rCG_63207 (Large ribosomal subunit protein eL22) in Rattus norvegicus [A6IAZ5]

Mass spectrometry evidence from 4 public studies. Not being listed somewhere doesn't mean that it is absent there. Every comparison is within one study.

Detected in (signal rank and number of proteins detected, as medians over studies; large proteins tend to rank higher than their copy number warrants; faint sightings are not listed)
- INS-1E cells: no. 1100 of 2500 (1 study)
- biotube graft: no. 910 of 1600 (1 study)
- visual cortex: no. 1200 of 1900 (1 study)
- liver: no. 2300 of 3500 (1 study)